Endocannabinoids and N-acylethanolamines in arterial plasma of non-pregnant adult sheep

Arterial plasma from non-pregnant ewes kept at low altitude was used as a normoxic reference in a study of chronic high-altitude hypoxia in sheep. The assay targeted endocannabinoids and structurally related lipids: monoacylglycerols, N-acylethanolamines and N-acylglycines.

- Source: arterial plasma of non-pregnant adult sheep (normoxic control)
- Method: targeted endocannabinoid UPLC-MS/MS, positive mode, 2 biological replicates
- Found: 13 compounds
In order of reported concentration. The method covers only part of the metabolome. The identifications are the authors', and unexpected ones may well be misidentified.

- NAE 18:0
- MG 18:1
- MG 18:2
- NAGly 18:1
- NAE 18:1
- MG 20:4
- NAE 18:2
- NAE 22:4
- NAE 22:6
- NAGly 20:4
- NAE 18:3
- NAE 20:4
- NAE 20:3

Saturated stearoylethanolamide (NAE 18:0) is the most abundant compound, followed by phenylethylamine and then the 18-carbon monoacylglycerols. Anandamide and the 20:3 ethanolamide (NAE 20:3) are among the least abundant analytes.